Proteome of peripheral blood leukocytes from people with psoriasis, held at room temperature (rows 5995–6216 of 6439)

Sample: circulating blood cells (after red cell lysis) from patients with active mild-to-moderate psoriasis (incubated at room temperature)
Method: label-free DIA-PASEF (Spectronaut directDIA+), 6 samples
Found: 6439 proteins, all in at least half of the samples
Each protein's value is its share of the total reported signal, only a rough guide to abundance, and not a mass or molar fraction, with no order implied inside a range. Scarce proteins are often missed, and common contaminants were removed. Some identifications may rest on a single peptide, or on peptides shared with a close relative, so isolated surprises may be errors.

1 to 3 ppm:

| gene | protein name |
| --- | --- |
| AATK | Serine/threonine-protein kinase LMTK1 |
| AFMID | Kynurenine formamidase |
| ANAPC15 | Anaphase-promoting complex subunit 15 |
| AP4M1 | AP-4 complex subunit mu-1 |
| ARHGAP12 | Rho GTPase-activating protein 12 |
| ARHGAP35 | Rho GTPase-activating protein 35 |
| ARNT | Aryl hydrocarbon receptor nuclear translocator |
| ATG2A | Autophagy-related protein 2 homolog A |
| AVEN | Cell death regulator Aven |
| B3GLCT | Beta-1,3-glucosyltransferase |
| BDNF | Neurotrophic factor BDNF precursor form |
| BMP2K | BMP-2-inducible protein kinase |
| BPIFA1 | BPI fold-containing family A member 1 |
| C12orf57 | Protein C10 |
| C2orf69 | Mitochondrial protein C2orf69 |
| C4A | Complement C4-A |
| C4BPA | C4b-binding protein alpha chain |
| C8G | Complement component C8 gamma chain |
| CA13 | Carbonic anhydrase 13 |
| CARD11 | Caspase recruitment domain-containing protein 11 |
| CCDC28A | Coiled-coil domain-containing protein 28A |
| CCDC32 | Coiled-coil domain-containing protein 32 |
| CCDC59 | Thyroid transcription factor 1-associated protein 26 |
| CCDC69 | Coiled-coil domain-containing protein 69 |
| CCDC86 | Coiled-coil domain-containing protein 86 |
| CD69 | Early activation antigen CD69 |
| CD70 | CD70 antigen |
| CDC42BPB | Serine/threonine-protein kinase MRCK beta |
| CDK12 | Cyclin-dependent kinase 12 |
| CEP131 | Centrosomal protein of 131 kDa |
| CHCHD5 | Coiled-coil-helix-coiled-coil-helix domain-containing protein 5 |
| CHPF2 | Chondroitin sulfate glucuronyltransferase |
| CHRAC1 | Chromatin accessibility complex protein 1 |
| CHRNA10 | Neuronal acetylcholine receptor subunit alpha-10 |
| CINP | Cyclin-dependent kinase 2-interacting protein |
| CIZ1 | Cip1-interacting zinc finger protein |
| COQ3 | Ubiquinone biosynthesis O-methyltransferase, mitochondrial |
| CRACD | Capping protein-inhibiting regulator of actin dynamics |
| CROT | Peroxisomal carnitine O-octanoyltransferase |
| CRTC1 | CREB-regulated transcription coactivator 1 |
| CSNK1G3 | Casein kinase I isoform gamma-3 |
| CTNNA1 | Catenin alpha-1 |
| CUSTOS | Protein CUSTOS |
| CXXC1 | CXXC-type zinc finger protein 1 |
| CYTH2 | Cytohesin-2 |
| DCP1A | mRNA-decapping enzyme 1A |
| DDX3Y | ATP-dependent RNA helicase DDX3Y |
| DDX54 | ATP-dependent RNA helicase DDX54 |
| DDX60L | Probable ATP-dependent RNA helicase DDX60-like |
| DECR2 | Peroxisomal 2,4-dienoyl-CoA reductase [(3E)-enoyl-CoA-producing] |
| DHCR24 | Delta(24)-sterol reductase |
| DHX35 | Probable ATP-dependent RNA helicase DHX35 |
| DNM3 | Dynamin-3 |
| DUS1L | tRNA-dihydrouridine(16/17) synthase [NAD(P)(+)]-like |
| EFEMP1 | EGF-containing fibulin-like extracellular matrix protein 1 |
| EHBP1 | EH domain-binding protein 1 |
| ERCC2 | General transcription and DNA repair factor IIH helicase subunit XPD |
| FAM133B | Protein FAM133B |
| FAM234A | Protein FAM234A |
| FAM86C2P | Putative protein FAM86C2P |
| FBXO28 | F-box only protein 28 |
| FERMT2 | Fermitin family homolog 2 |
| FHL2 | Four and a half LIM domains protein 2 |
| FOXP1 | Forkhead box protein P1 |
| FSTL1 | Follistatin-related protein 1 |
| FUT8 | Alpha-(1,6)-fucosyltransferase |
| GABPB2 | GA-binding protein subunit beta-2 |
| GFM2 | Ribosome-releasing factor 2, mitochondrial |
| GIPC1 | PDZ domain-containing protein GIPC1 |
| GNG8 | Guanine nucleotide-binding protein G(I)/G(S)/G(O) subunit gamma-8 |
| GPNMB | Transmembrane glycoprotein NMB |
| GPR108 | Protein GPR108 |
| GPRIN3 | G protein-regulated inducer of neurite outgrowth 3 |
| GRK5 | G protein-coupled receptor kinase 5 |
| GSDMA | Gasdermin-A |
| GSTCD | Glutathione S-transferase C-terminal domain-containing protein |
| GSTM5 | Glutathione S-transferase Mu 5 |
| HBP1 | HMG box-containing protein 1 |
| HDAC3 | Histone deacetylase 3 |
| HDAC7 | Histone deacetylase 7 |
| HEATR5A | HEAT repeat-containing protein 5A |
| HELZ | Probable helicase with zinc finger domain |
| HEXD | Hexosaminidase D |
| HOOK1 | Protein Hook homolog 1 |
| ICA1 | Islet cell autoantigen 1 |
| IFI44 | Interferon-induced protein 44 |
| ING3 | Inhibitor of growth protein 3 |
| INTS8 | Integrator complex subunit 8 |
| ITGB5 | Integrin beta-5 |
| ITGB7 | Integrin beta-7 |
| ITIH3 | Inter-alpha-trypsin inhibitor heavy chain H3 |
| ITPRID2 | Protein ITPRID2 |
| JMJD7 | Bifunctional peptidase and (3S)-lysyl hydroxylase JMJD7 |
| JUNB | Transcription factor JunB |
| KIAA1143 | Uncharacterized protein KIAA1143 |
| KLHL2 | Kelch-like protein 2 |
| KLRG1 | Killer cell lectin-like receptor subfamily G member 1 |
| LIG1 | DNA ligase |
| LLGL1 | Lethal(2) giant larvae protein homolog 1 |
| LLPH | Protein LLP homolog |
| LPA | Apolipoprotein(a) |
| MAP4K2 | Mitogen-activated protein kinase kinase kinase kinase 2 |
| MAPRE3 | Microtubule-associated protein RP/EB family member 3 |
| MED16 | Mediator of RNA polymerase II transcription subunit 16 |
| MGAT4A | Alpha-1,3-mannosyl-glycoprotein 4-beta-N-acetylglucosaminyltransferase A |
| MGME1 | Mitochondrial genome maintenance exonuclease 1 |
| MGRN1 | E3 ubiquitin-protein ligase MGRN1 |
| MKLN1 | Muskelin |
| MOCS3 | Adenylyltransferase and sulfurtransferase MOCS3 |
| MORC2 | ATPase MORC2 |
| MORF4L2 | Mortality factor 4-like protein 2 |
| MRPL14 | Large ribosomal subunit protein uL14m |
| MRPL30 | Large ribosomal subunit protein uL30m |
| MRPL32 | Large ribosomal subunit protein bL32m |
| MRPL57 | Large ribosomal subunit protein mL63 |
| MRPS12 | Small ribosomal subunit protein uS12m |
| MRPS35 | Small ribosomal subunit protein mS35 |
| MRRF | Ribosome-recycling factor, mitochondrial |
| MSL2 | E3 ubiquitin-protein ligase MSL2 |
| MT-CO3 | Cytochrome c oxidase subunit 3 |
| MTFR1L | Mitochondrial fission regulator 1-like |
| MYH10 | Myosin-10 |
| NBR1 | Next to BRCA1 gene 1 protein |
| NCOA1 | Nuclear receptor coactivator 1 |
| NEK4 | Serine/threonine-protein kinase Nek4 |
| NFXL1 | NF-X1-type zinc finger protein NFXL1 |
| NLRC5 | Protein NLRC5 |
| NME4 | Nucleoside diphosphate kinase, mitochondrial |
| NPRL3 | GATOR1 complex protein NPRL3 |
| NXT2 | NTF2-related export protein 2 |
| OAS1 | 2'-5' oligoadenylate synthase |
| OASL | 2'-5'-oligoadenylate synthase-like protein |
| ORC2 | Origin recognition complex subunit 2 |
| PAPOLG | Poly(A) polymerase gamma |
| PAX5 | Paired box protein Pax-5 |
| PCNT | Pericentrin |
| PDCD2 | Programmed cell death protein 2 |
| PIAS1/PIAS2 | E3 SUMO-protein ligase PIAS1 |
| PIK3R3 | Phosphatidylinositol 3-kinase regulatory subunit gamma |
| PKNOX1 | Homeobox protein PKNOX1 |
| PNISR | Arginine/serine-rich protein PNISR |
| POLG | DNA polymerase subunit gamma-1 |
| POLR2M | DNA-directed RNA polymerase II subunit GRINL1A, isoforms 4/5 |
| POLR3A | DNA-directed RNA polymerase III subunit RPC1 |
| PPP1R12B | Protein phosphatase 1 regulatory subunit 12B |
| PPP1R14A | Protein phosphatase 1 regulatory subunit 14A |
| PTRH2 | Peptidyl-tRNA hydrolase 2, mitochondrial |
| PUS7 | Pseudouridylate synthase 7 homolog |
| RAB11FIP4 | Rab11 family-interacting protein 4 |
| RALGAPA1 | Ral GTPase-activating protein subunit alpha-1 |
| RCCD1 | RCC1 domain-containing protein 1 |
| RELL1 | RELT-like protein 1 |
| RETSAT | All-trans-retinol 13,14-reductase |
| RFC1 | Replication factor C subunit 1 |
| RINT1 | RAD50-interacting protein 1 |
| RIPOR3 | RIPOR family member 3 |
| RMND5A | E3 ubiquitin-protein transferase RMND5A |
| RNF11 | RING finger protein 11 |
| RNF169 | E3 ubiquitin-protein ligase RNF169 |
| RNF34 | E3 ubiquitin-protein ligase RNF34 |
| RNPC3 | RNA-binding region-containing protein 3 |
| RPAP1 | RNA polymerase II-associated protein 1 |
| RXRB | Retinoic acid receptor RXR-beta |
| SAP30 | Histone deacetylase complex subunit SAP30 |
| SAV1 | Protein salvador homolog 1 |
| SDF2 | Stromal cell-derived factor 2 |
| SEC14L1 | SEC14-like protein 1 |
| SEPTIN8 | Septin-8 |
| SLC12A2 | Solute carrier family 12 member 2 |
| SLC27A1 | Long-chain fatty acid transport protein 1 |
| SLC66A2 | Solute carrier family 66 member 2 |
| SMARCAL1 | SWI/SNF-related matrix-associated actin-dependent regulator of chromatin subfamily A-like protein 1 |
| SMC6 | Structural maintenance of chromosomes protein 6 |
| SMG9 | Nonsense-mediated mRNA decay factor SMG9 |
| SMTN | Smoothelin |
| SPIN1 | Spindlin-1 |
| SS18L1 | Calcium-responsive transactivator |
| STARD5 | StAR-related lipid transfer protein 5 |
| STON2 | Stonin-2 |
| STUM | Protein stum homolog |
| TADA1 | Transcriptional adapter 1 |
| TANC2 | Protein TANC2 |
| TATDN3 | Deoxyribonuclease TATDN3 |
| TBC1D14 | TBC1 domain family member 14 |
| TBPL1 | TATA box-binding protein-like 1 |
| TCL1A | T-cell leukemia/lymphoma protein 1A |
| TDRKH | Tudor and KH domain-containing protein |
| TMCC1 | Transmembrane and coiled-coil domains protein 1 |
| TMEM201 | Transmembrane protein 201 |
| TMEM219 | Insulin-like growth factor-binding protein 3 receptor |
| TMEM41A | Transmembrane protein 41A |
| TMOD2 | Tropomodulin-2 |
| TRAF3 | TNF receptor-associated factor 3 |
| TRAV26-1 | T cell receptor alpha variable 26-1 |
| TRIM16 | Tripartite motif-containing protein 16 |
| TRIM3 | Tripartite motif-containing protein 3 |
| TRMT1 | tRNA (guanine(26)-N(2))-dimethyltransferase |
| TRMT1L | tRNA (guanine(27)-N(2))-dimethyltransferase |
| TSPAN15 | Tetraspanin-15 |
| TSPAN31 | Tetraspanin-31 |
| TSPAN32 | Tetraspanin-32 |
| TUBGCP5 | Gamma-tubulin complex component 5 |
| TXNDC15 | Thioredoxin domain-containing protein 15 |
| TXNDC9 | Thioredoxin domain-containing protein 9 |
| UBA52 | Ubiquitin-ribosomal protein eL40 fusion protein |
| UBAP2L | Ubiquitin-associated protein 2-like |
| ULK1 | Serine/threonine-protein kinase ULK1 |
| URB2 | Unhealthy ribosome biogenesis protein 2 homolog |
| VARS2 | Valine--tRNA ligase, mitochondrial |
| WDR74 | WD repeat-containing protein 74 |
| WDTC1 | WD and tetratricopeptide repeats protein 1 |
| XAF1 | XIAP-associated factor 1 |
| YPEL5 | Protein yippee-like 5 |
| YRDC | Threonylcarbamoyl-AMP synthase |
| YTHDF2 | YTH domain-containing family protein 2 |
| ZC3H12A | Endoribonuclease ZC3H12A |
| ZDHHC12 | Palmitoyltransferase ZDHHC12 |
| ZNF143 | Zinc finger protein 143 |
| ZNF280D | Zinc finger protein 280D |
| ZNF326 | DBIRD complex subunit ZNF326 |
| ZNF346 | Zinc finger protein 346 |
| ZNRD2 | Protein ZNRD2 |